== Mouse eight-factor mini-oocytes compared with fully grown oocytes from the ovary (1 to 247 of 1980) ==

Oocyte-like cells (mini-oocytes) were made from mouse embryonic stem cells by inducing eight transcription factors: NOBOX, FIGLA, TBPL2, LHX8, STAT3, DYNLL1, SUB1 and SOHLH1. They were grown for 21 days in a two-dimensional culture without somatic support cells, then compared with fully grown oocytes collected from gonadotropin-primed mice. Proteins were measured by label-free data-independent mass spectrometry.

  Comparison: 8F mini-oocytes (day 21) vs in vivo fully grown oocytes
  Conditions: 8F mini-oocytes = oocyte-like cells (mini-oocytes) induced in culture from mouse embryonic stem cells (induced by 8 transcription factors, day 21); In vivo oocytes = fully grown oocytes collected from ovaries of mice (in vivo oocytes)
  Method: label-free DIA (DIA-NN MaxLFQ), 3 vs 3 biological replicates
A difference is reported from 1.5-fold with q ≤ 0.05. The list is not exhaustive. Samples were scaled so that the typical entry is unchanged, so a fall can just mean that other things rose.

Of 4049 proteins compared, 959 were higher and 1021 lower in “8F mini-oocytes” than in “In vivo oocytes”.

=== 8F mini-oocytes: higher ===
H1-4 (Histone H1.4): 55x, 3/3 agree, q=0.0001; Krt8 (Keratin, type II cytoskeletal 8): 33x, 3/3 agree, q=0.0002; Prkacb (cAMP-dependent protein kinase catalytic subunit beta): 30x, 3/3 agree, q=1e-05; Dysf (Dysferlin): 26x, 3/3 agree, q=2e-05; Lgals3 (Galectin-3): 24x, 3/3 agree, q=0.0009; Krt19 (Keratin, type I cytoskeletal 19): 24x, 3/3 agree, q=0.0005; Abracl (Costars family protein ABRACL): 24x, 3/3 agree, q=0.0005; Psip1 (PC4 and SFRS1-interacting protein): 21x, 3/3 agree, q=0.0003; Npepl1 (Probable aminopeptidase NPEPL1): 18x, 3/3 agree, q=3e-05; Casp6 (Caspase-6): 17x, 3/3 agree, q=0.004; Nufip2 (FMR1-interacting protein NUFIP2): 17x, 3/3 agree, q=0.001; Slc27a2 (Long-chain fatty acid transport protein 2): 17x, 3/3 agree, q=0.0006.
Acadm (Medium-chain specific acyl-CoA dehydrogenase, mitochondrial): 16x, 3/3 agree, q=6e-05; Myof (Myoferlin): 15x, 3/3 agree, q=8e-05; Cdc42ep4 (Cdc42 effector protein 4): 14x, 3/3 agree, q=0.0001; Sfn (14-3-3 protein sigma): 13x, 3/3 agree, q=8e-05; Macroh2a1 (Core histone macro-H2A.1): 13x, 3/3 agree, q=9e-05; Acot2 (Acyl-coenzyme A thioesterase 2, mitochondrial): 13x, 3/3 agree, q=3e-05; Exosc10 (Exosome complex component 10): 12x, 3/3 agree, q=0.0004; Dnajc2 (DnaJ homolog subfamily C member 2): 12x, 3/3 agree, q=0.0003; Ddx27 (Probable ATP-dependent RNA helicase DDX27): 11x, 3/3 agree, q=0.0004; Anxa5 (Annexin A5): 11x, 3/3 agree, q=0.0002; Clic1 (Chloride intracellular channel protein 1): 11x, 3/3 agree, q=0.0008; Wipf2 (WAS/WASL-interacting protein family member 2): 10x, 3/3 agree, q=0.004.
Anxa11 (Annexin A11): 10x, 3/3 agree, q=7e-05; Pdlim5 (PDZ and LIM domain protein 5): 10x, 3/3 agree, q=3e-05; Akap8 (A-kinase anchor protein 8): 10x, 3/3 agree, q=0.0002; Mrps7 (Small ribosomal subunit protein uS7m): 10x, 3/3 agree, q=0.001; Anxa4 (Annexin A4): 9.9x, 3/3 agree, q=0.0005; Vps33a (Vacuolar protein sorting-associated protein 33A): 9.9x, 3/3 agree, q=0.002; Ckap4 (Cytoskeleton-associated protein 4): 9.4x, 3/3 agree, q=5e-05; Tatdn1 (Deoxyribonuclease TATDN1): 8.9x, 3/3 agree, q=0.0003; Glb1 (Beta-galactosidase): 8.8x, 3/3 agree, q=0.0008; Blvrb (Flavin reductase (NADPH)): 8.6x, 3/3 agree, q=0.0003; Myl4 (Myosin light chain 4): 8.4x, 3/3 agree, q=0.001; Rngtt (mRNA-capping enzyme): 8.4x, 3/3 agree, q=0.0002.
Dpysl2 (Dihydropyrimidinase-related protein 2): 8.3x, 3/3 agree, q=0.0001; Gatad2b (Transcriptional repressor p66-beta): 8.3x, 2/2 agree, q=0.0009; Prmt9 (Protein arginine N-methyltransferase 9): 8.1x, 3/3 agree, q=0.002; Faf2 (FAS-associated factor 2): 8.1x, 3/3 agree, q=0.01; Tgoln1 (Trans-Golgi network integral membrane protein 1): 8.1x, 3/3 agree, q=0.003; Gulo (L-gulonolactone oxidase): 8x, 3/3 agree, q=6e-05; Anxa2 (Annexin A2): 8x, 3/3 agree, q=0.002; Alyref (THO complex subunit 4): 7.9x, 3/3 agree, q=0.0003; Decr1 (2,4-dienoyl-CoA reductase [(3E)-enoyl-CoA-producing], mitochondrial): 7.7x, 3/3 agree, q=4e-05; Nek9 (Serine/threonine-protein kinase Nek9): 7.6x, 3/3 agree, q=7e-05; Asns (Asparagine synthetase [glutamine-hydrolyzing]): 7.4x, 3/3 agree, q=0.0008; Hmgn5 (High mobility group nucleosome-binding domain-containing protein 5): 7.3x, 3/3 agree, q=6e-05.
Tom1 (Target of Myb1 membrane trafficking protein): 7.3x, 3/3 agree, q=0.0002; Ilf2 (Interleukin enhancer-binding factor 2): 7.3x, 3/3 agree, q=0.003; Engase (Cytosolic endo-beta-N-acetylglucosaminidase): 7.3x, 3/3 agree, q=7e-05; Nelfcd (Negative elongation factor D): 7.2x, 3/3 agree, q=0.0002; Syne1 (Nesprin-1): 7.2x, 3/3 agree, q=0.0002; Rufy3 (Protein RUFY3): 7.2x, 3/3 agree, q=4e-05; Phgdh (D-3-phosphoglycerate dehydrogenase): 7.2x, 3/3 agree, q=0.0001; Srsf11 (Serine and arginine-rich splicing factor 11): 7.2x, 3/3 agree, q=0.002; Nat9 (Alpha/beta-tubulin-N-acetyltransferase 9): 7.2x, 3/3 agree, q=0.002; Klhl22 (Kelch-like protein 22): 7.1x, 3/3 agree, q=0.0002; Sqor (Sulfide:quinone oxidoreductase, mitochondrial): 7.1x, 3/3 agree, q=0.001; Il1rap (Interleukin-1 receptor accessory protein): 7x, 3/3 agree, q=3e-05.
Asl (Argininosuccinate lyase): 7x, 3/3 agree, q=0.0001; Septin9 (Septin-9): 6.9x, 3/3 agree, q=0.001; Rap2c (Ras-related protein Rap-2c): 6.9x, 3/3 agree, q=0.0002; Cpsf7 (Cleavage and polyadenylation specificity factor subunit 7): 6.9x, 3/3 agree, q=0.001; Uaca (Uveal autoantigen with coiled-coil domains and ankyrin repeats): 6.9x, 3/3 agree, q=0.0002; Dgkh (Diacylglycerol kinase eta): 6.9x, 3/3 agree, q=0.001; Hnrnpc (Heterogeneous nuclear ribonucleoproteins C1/C2): 6.9x, 3/3 agree, q=4e-05; Lpp (Lipoma-preferred partner homolog): 6.8x, 3/3 agree, q=0.002; Nelfb (Negative elongation factor B): 6.7x, 3/3 agree, q=0.0002; Thoc1 (THO complex subunit 1): 6.7x, 3/3 agree, q=0.005; Plcg2 (1-phosphatidylinositol 4,5-bisphosphate phosphodiesterase gamma-2): 6.7x, 3/3 agree, q=0.0002; Srsf10 (Serine/arginine-rich splicing factor 10): 6.6x, 3/3 agree, q=0.003.
Ehhadh (Peroxisomal bifunctional enzyme): 6.5x, 3/3 agree, q=0.001; Sbno1 (Protein strawberry notch homolog 1): 6.5x, 3/3 agree, q=0.0002; Nacc1 (Nucleus accumbens-associated protein 1): 6.4x, 3/3 agree, q=0.0006; Prmt5 (Protein arginine N-methyltransferase 5): 6.4x, 3/3 agree, q=0.0006; Hnrnpk (Heterogeneous nuclear ribonucleoprotein K): 6.3x, 3/3 agree, q=0.0002; Slc4a2 (Anion exchange protein 2): 6.2x, 3/3 agree, q=6e-05; Gemin5 (Gem-associated protein 5): 6.2x, 3/3 agree, q=0.0003; Ddx5 (Probable ATP-dependent RNA helicase DDX5): 6.1x, 3/3 agree, q=0.0002; Prkaca (cAMP-dependent protein kinase catalytic subunit alpha): 6.1x, 3/3 agree, q=0.002; Bccip (BRCA2 and CDKN1A-interacting protein): 5.9x, 3/3 agree, q=0.0004.

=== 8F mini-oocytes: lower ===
Oas1d (Inactive 2'-5'-oligoadenylate synthase 1D): 67x, 3/3 agree, q=1e-05; Elobl (Elongin B-like): 47x, 3/3 agree, q=9e-06; Phip (PH-interacting protein): 46x, 2/2 agree, q=0.0007; Fbxw20 (F-box and WD-40 domain protein 12): 44x, 3/3 agree, q=0.0009; Fbxw19 (F-box and WD-40 domain protein 19): 36x, 3/3 agree, q=9e-06; Pramel29 (PRAME like 29): 35x, 2/2 agree, q=4e-05; Prdx4 (Peroxiredoxin-4): 33x, 3/3 agree, q=5e-05; Fbxw22 (F-box and WD-40 domain protein 22): 31x, 3/3 agree, q=0.0005; Rgn (Regucalcin): 29x, 3/3 agree, q=2e-05; Fbxw18 (Expressed sequence C85627): 27x, 3/3 agree, q=0.0006; Kif23 (Kinesin-like protein KIF23): 27x, 3/3 agree, q=0.004; Sema7a (Semaphorin-7A): 24x, 2/2 agree, q=0.0007; Ftdc2 (Ferritin): 24x, 3/3 agree, q=0.0002; Frmpd4 (FERM and PDZ domain-containing protein 4): 24x, 3/3 agree, q=0.005; Asz1 (Ankyrin repeat, SAM and basic leucine zipper domain-containing protein 1): 23x, 3/3 agree, q=3e-05; Oog4 (Oog4 protein): 22x, 3/3 agree, q=2e-05; Fbxw21 (F-box and WD-40 domain protein 21): 21x, 2/2 agree, q=0.0004; Gstm5 (Glutathione S-transferase Mu 5): 21x, 3/3 agree, q=3e-05; Fbxw27 (F-box and WD-40 domain protein 27): 21x, 3/3 agree, q=5e-05; Cenpf (Centromere protein F): 20x, 3/3 agree, q=3e-05; Dnmt1 (DNA (cytosine-5)-methyltransferase 1): 20x, 3/3 agree, q=3e-05; Ube2q2l (E2 ubiquitin-conjugating enzyme): 19x, 3/3 agree, q=0.0003; Nlrp9b (NACHT, LRR and PYD domains-containing protein 9B): 18x, 3/3 agree, q=2e-05; Fbxw16 (F-box and WD-40 domain protein 16): 16x, 3/3 agree, q=3e-05; Fbxw28 (F-box and WD-40 domain protein 28): 16x, 3/3 agree, q=1e-05.
Smarcal1 (SWI/SNF-related matrix-associated actin-dependent regulator of chromatin subfamily A-like protein 1): 15x, 3/3 agree, q=0.009; Aspscr1 (Tether containing UBX domain for GLUT4): 15x, 3/3 agree, q=0.01; Tsc22d1 (TSC22 domain family protein 1): 15x, 3/3 agree, q=2e-05; Sgsm1 (Small G protein signaling modulator 1): 15x, 2/2 agree, q=0.002; Tesk2 (Dual specificity testis-specific protein kinase 2): 14x, 2/2 agree, q=0.0002; Arg2 (Arginase-2, mitochondrial): 14x, 3/3 agree, q=2e-05; Mpdz: 14x, 3/3 agree, q=6e-05; Cdo1 (Cysteine dioxygenase type 1): 13x, 3/3 agree, q=0.0007; Oas1c (Inactive 2'-5' oligoadenylate synthetase 1C): 13x, 3/3 agree, q=2e-05; Reep2 (Receptor expression-enhancing protein 2): 13x, 2/2 agree, q=0.006; Plekha7 (Pleckstrin homology domain-containing family A member 7): 12x, 2/2 agree, q=0.009; Lpin2 (Phosphatidate phosphatase LPIN2): 12x, 3/3 agree, q=0.0006; Rragb (Ras-related GTP-binding protein B): 12x, 3/3 agree, q=0.001; Acox3 (Peroxisomal acyl-coenzyme A oxidase 3): 11x, 3/3 agree, q=0.0001; Tubb3 (Tubulin beta-3 chain): 11x, 3/3 agree, q=0.01; Ms4a1 (B-lymphocyte antigen CD20): 11x, 2/2 agree, q=0.0003; D7Ertd443e ((E2-independent) E3 ubiquitin-conjugating enzyme FATS): 11x, 3/3 agree, q=0.0002; Nlrp2 (NACHT): 11x, 3/3 agree, q=0.0001; Mpi (Mannose-6-phosphate isomerase): 10x, 2/2 agree, q=0.006; Ldhc (L-lactate dehydrogenase C chain): 10x, 3/3 agree, q=3e-05; Nlrp9a (NACHT, LRR and PYD domains-containing protein 9A): 10x, 3/3 agree, q=0.0003; Tmt1a3 (Thiol methyltransferase 1A3): 10x, 2/2 agree, q=0.0003; Astl (Astacin-like metalloendopeptidase): 9.9x, 3/3 agree, q=0.0002; Akap1 (A-kinase anchor protein 1, mitochondrial): 9.9x, 3/3 agree, q=3e-05; Syt7 (Synaptotagmin-7): 9.9x, 2/2 agree, q=0.0006.
Pabpc1l (Polyadenylate-binding protein 1-like): 9.7x, 3/3 agree, q=0.0003; Kbtbd8 (Kelch repeat and BTB domain-containing protein 8): 9.5x, 3/3 agree, q=3e-05; Dipk2a (Divergent protein kinase domain 2A): 9.5x, 3/3 agree, q=5e-05; Aspm (Abnormal spindle-like microcephaly-associated protein homolog): 9.4x, 3/3 agree, q=0.002; Lamb1 (Laminin subunit beta-1): 9.4x, 3/3 agree, q=0.0001; Upp1 (Uridine phosphorylase 1): 8.9x, 3/3 agree, q=0.0002; Itsn2 (Intersectin 2): 8.6x, 3/3 agree, q=7e-05; Fbxw15 (F-box/WD repeat-containing protein 15): 8.5x, 3/3 agree, q=0.0001; Gpx3 (Glutathione peroxidase 3): 8.5x, 3/3 agree, q=0.0002; Cpa1 (Carboxypeptidase A1): 8.4x, 3/3 agree, q=0.0005; Polr2g (DNA-directed RNA polymerase II subunit RPB7): 8.3x, 3/3 agree, q=0.0002; Cryl1 (Lambda-crystallin homolog): 8.2x, 3/3 agree, q=0.0008; Men1 (Menin): 8.2x, 3/3 agree, q=0.0002; Satb1 (DNA-binding protein SATB1): 8.2x, 2/2 agree, q=0.0008; Fam83g (Protein FAM83G): 8.1x, 2/2 agree, q=0.0002; Tubal3 (Tubulin alpha chain-like 3): 7.9x, 3/3 agree, q=0.02; Hyi (Putative hydroxypyruvate isomerase): 7.9x, 3/3 agree, q=0.0007; Myom2 (Myomesin 2): 7.8x, 3/3 agree, q=0.0004; Oog3 (Oogenesin-3): 7.8x, 3/3 agree, q=0.0009; Isca1 (Iron-sulfur cluster assembly 1 homolog, mitochondrial): 7.7x, 2/2 agree, q=0.0003; Cks2 (Cyclin-dependent kinases regulatory subunit 2): 7.7x, 3/3 agree, q=0.0002; Cdk1 (Cyclin-dependent kinase 1): 7.4x, 3/3 agree, q=3e-05; Wdr82 (WD repeat-containing protein 82): 7.4x, 2/2 agree, q=0.0006; Sod1 (Superoxide dismutase [Cu-Zn]): 7.4x, 3/3 agree, q=0.0004; Tcl1b2 (Protein TCL1B2): 7.3x, 3/3 agree, q=0.002.
Gtse1 (G2 and S phase-expressed protein 1): 7.1x, 3/3 agree, q=6e-05; H1.8 (Histone H1.8): 7x, 2/2 agree, q=0.0006; Oas1e (2'-5' oligoadenylate synthetase 1E): 7x, 3/3 agree, q=0.0002; Amn1 (Protein AMN1 homolog): 6.9x, 3/3 agree, q=0.0004; Mtch1 (Mitochondrial carrier homolog 1): 6.8x, 2/2 agree, q=0.01; Cep164 (Centrosomal protein of 164 kDa): 6.8x, 2/2 agree, q=0.0006; Dnmt3a (DNA (cytosine-5)-methyltransferase 3A): 6.8x, 3/3 agree, q=6e-05.

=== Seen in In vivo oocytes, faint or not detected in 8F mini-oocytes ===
Ftdc1 (Ferritin): 3/3 replicates; Tenm4 (Teneurin-4): 3/3 replicates; Heph (Hephaestin): 3/3 replicates; Pramel25 (PRAME like 25): 3/3 replicates; Prr5l (Proline-rich protein 5-like): 3/3 replicates; Arhgap28 (Rho GTPase-activating protein 28): 3/3 replicates; Pxmp2 (Peroxisomal membrane protein 2): 3/3 replicates; Dclk1 (non-specific serine/threonine protein kinase): 3/3 replicates; Pramel32 (PRAME like 32): 3/3 replicates; Scg3 (Secretogranin-3): 3/3 replicates; Cemip2 (Cell surface hyaluronidase): 3/3 replicates; Synpo (Synaptopodin): 3/3 replicates; Itga2 (Integrin alpha-2): 3/3 replicates; Dazl (Deleted in azoospermia-like): 3/3 replicates; Col13a1 (Collagen alpha-1(XIII) chain): 3/3 replicates; Tktl2 (Transketolase-like protein 2): 3/3 replicates; Csrp2 (Cysteine and glycine-rich protein 2): 3/3 replicates; Npr2 (Atrial natriuretic peptide receptor 2): 3/3 replicates; Plp1 (Myelin proteolipid protein): 3/3 replicates; Oas1h (2',5'-oligoadenylate synthetase-like 6): 3/3 replicates; Oog2 (Oogenesin-2): 3/3 replicates; Rapgef5 (Rap guanine nucleotide exchange factor 5): 3/3 replicates; Phex (Phosphate-regulating neutral endopeptidase PHEX): 3/3 replicates; Serpina3k (Serine protease inhibitor A3K): 3/3 replicates; Ccno (Cyclin-O): 3/3 replicates; Nlrp9c (NACHT, LRR and PYD domains-containing protein 9C): 3/3 replicates; Sytl2 (Synaptotagmin-like protein 2): 3/3 replicates; Fzr1 (Fizzy-related protein homolog): 3/3 replicates.
Jam2 (Junctional adhesion molecule B): 3/3 replicates; Poli (DNA polymerase iota): 3/3 replicates; Agr3 (Anterior gradient protein 3): 3/3 replicates; Itih1 (Inter-alpha-trypsin inhibitor heavy chain H1): 3/3 replicates; Ceacam2 (Cell adhesion molecule CEACAM2): 3/3 replicates; Gja1 (Gap junction alpha-1 protein): 3/3 replicates; Scel (Sciellin): 3/3 replicates; Slc38a5 (Sodium-coupled neutral amino acid transporter 5): 3/3 replicates; Jade2 (E3 ubiquitin-protein ligase Jade-2): 3/3 replicates; Cacna2d1 (Voltage-dependent calcium channel subunit alpha-2/delta-1): 3/3 replicates; Cd200 (OX-2 membrane glycoprotein): 3/3 replicates; Ptpre (Receptor-type tyrosine-protein phosphatase epsilon): 3/3 replicates; Ssh3 (Protein phosphatase Slingshot homolog 3): 3/3 replicates; Serpina1d (Alpha-1-antitrypsin 1-4): 3/3 replicates; Itih4 (Inter alpha-trypsin inhibitor, heavy chain 4): 3/3 replicates; Itgb5 (Integrin beta-5): 3/3 replicates; Nkiras1 (NF-kappa-B inhibitor-interacting Ras-like protein 1): 3/3 replicates; Acsbg1 (Long-chain-fatty-acid--CoA ligase ACSBG1): 3/3 replicates; Mast4 (Microtubule-associated serine/threonine-protein kinase 4): 3/3 replicates; Bace2 (Beta-secretase 2): 3/3 replicates; Gas6 (Growth arrest-specific protein 6): 3/3 replicates; Apoa4 (Apolipoprotein A-IV): 3/3 replicates; Secisbp2l (SECIS binding protein 2-like): 3/3 replicates; Dph7 (Diphthine methyltransferase): 3/3 replicates; Fbxw25 (F-box and WD-40 domain protein 25): 3/3 replicates; Rubcn (Run domain Beclin-1-interacting and cysteine-rich domain-containing protein): 3/3 replicates; Cd1d1 (Antigen-presenting glycoprotein CD1d1): 3/3 replicates; Slc1a5 (Amino acid transporter): 3/3 replicates.
Zc3h7b (Zinc finger CCCH type containing 7B): 3/3 replicates; P10404 (MLV-related proviral Env polyprotein): 3/3 replicates; Csta2 (2010005H15Rik protein): 3/3 replicates; Notch2 (Neurogenic locus notch homolog protein 2): 3/3 replicates; Bicdl2 (BICD family-like cargo adapter 2): 3/3 replicates; Pramel26 (PRAME like 26): 3/3 replicates; Firrm (FIGNL1-interacting regulator of recombination and mitosis): 3/3 replicates; Nusap1 (Nucleolar and spindle-associated protein 1): 3/3 replicates; Slco3a1 (Solute carrier organic anion transporter family member 3A1): 3/3 replicates; Ptprg (Receptor-type tyrosine-protein phosphatase gamma): 3/3 replicates; Adamtsl1 (ADAMTS-like protein 1): 3/3 replicates; Amhr2 (Anti-Muellerian hormone type-2 receptor): 3/3 replicates; A1bg (Alpha-1B-glycoprotein): 3/3 replicates; Cdc25b (M-phase inducer phosphatase 2): 3/3 replicates; Wls (Protein wntless homolog): 3/3 replicates; Klhl18 (Kelch-like protein 18): 3/3 replicates; Bcl2l10 (Bcl-2-like protein 10): 3/3 replicates; Fmo3 (Flavin-containing monooxygenase 3): 3/3 replicates; Cpsf4l (Cleavage and polyadenylation specificity factor subunit 4): 3/3 replicates; Stard13 (StAR-related lipid transfer protein 13): 3/3 replicates; Depdc7 (DEP domain-containing protein 7): 3/3 replicates; Nsd1 (Histone-lysine N-methyltransferase, H3 lysine-36 specific): 3/3 replicates; Usp54 (Ubiquitin carboxyl-terminal hydrolase 54): 3/3 replicates; Oser1 (Oxidative stress-responsive serine-rich protein 1): 3/3 replicates; Piwil1 (Piwi-like protein 1): 3/3 replicates; Hp (Haptoglobin): 3/3 replicates; Def6 (Differentially expressed in FDCP 6): 3/3 replicates.

Oocyte-restricted proteins such as the FBXW16 to FBXW28 F-box family, OOG4, NLRP9B and ELOBL, along with the germ-cell protein ASZ1 and DNMT1, are lower in mini-oocytes. Histone H1.4, PSIP1 and macroH2A.1 are higher. Keratins 8 and 19, galectin-3, 14-3-3 sigma and annexins A5 and A11 are also strongly higher, which may partly reflect epithelial-like non-oocyte cells in the induced culture.